## Rhizobium favelukesii uspA, Putative conserved protein

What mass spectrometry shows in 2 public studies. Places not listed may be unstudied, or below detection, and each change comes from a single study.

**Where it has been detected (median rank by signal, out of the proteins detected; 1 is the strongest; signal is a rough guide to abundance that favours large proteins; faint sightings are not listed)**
  cultured cells | rank 580 of 3300 (1 study)

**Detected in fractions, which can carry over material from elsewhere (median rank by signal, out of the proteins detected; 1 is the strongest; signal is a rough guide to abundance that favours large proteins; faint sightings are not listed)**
  cultured cells, cytosol | rank 470 of 1800 (1 study)
  cultured cells, membranes | rank 690 of 2800 (1 study)